# Sus scrofa HGD (Homogentisate 1,2-dioxygenase)

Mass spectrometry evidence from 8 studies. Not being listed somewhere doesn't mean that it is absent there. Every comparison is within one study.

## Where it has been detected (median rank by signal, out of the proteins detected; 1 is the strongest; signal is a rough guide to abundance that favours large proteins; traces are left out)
blood plasma [no. 100 of 1000 (1 study)]
liver [no. 320 of 3700 (2 studies, 210 to 420)]
kidney [no. 880 of 3300 (1 study)]
granulosa cells [no. 1700 of 3100 (1 study)]

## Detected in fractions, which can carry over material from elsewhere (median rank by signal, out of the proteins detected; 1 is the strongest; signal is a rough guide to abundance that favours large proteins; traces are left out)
liver, microsomes [no. 150 of 1600 (1 study)]
liver, microsomes [no. 240 of 1800 (1 study)]
blood plasma, depleted of abundant proteins [no. 300 of 1100 (1 study)]